At3g13510 (thale cress) hypothetical protein in Arabidopsis thaliana

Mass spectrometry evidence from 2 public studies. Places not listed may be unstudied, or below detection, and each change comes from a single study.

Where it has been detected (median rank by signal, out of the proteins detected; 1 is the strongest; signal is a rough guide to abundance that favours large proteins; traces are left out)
seedling — #2900 of 5000 (1 study)
whole plant — #6600 of 10000 (1 study)

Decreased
whole seedlings of Arabidopsis thaliana Col-0 grown 3 days in the dark; 72 h white light vs 0 h (etiolated): 2x (n=3)